# I79_018157, Glutathione S-transferase, Cricetulus griseus [G3I3Y6]

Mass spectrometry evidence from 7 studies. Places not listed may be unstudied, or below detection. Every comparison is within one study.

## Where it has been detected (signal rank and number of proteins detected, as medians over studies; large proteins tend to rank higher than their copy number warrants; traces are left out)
  CHO-K1 cells; rank 88 of 3000 (5 studies, 25 to 280)
  CHO-K1GS cells; rank 970 of 4700 (1 study)

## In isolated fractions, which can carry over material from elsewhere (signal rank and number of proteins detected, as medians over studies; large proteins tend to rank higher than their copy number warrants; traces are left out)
  CHO cells, subcellular fractions pooled; rank 40 of 4600 (1 study)
  CHO cells, culture medium; rank 38 of 1400 (1 study)

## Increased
  non-antibody-producing CHO-K1GS cells grown in shake-flask culture; stationary phase (168 h) vs exponential growth phase (96 h): 1.5x (n=4)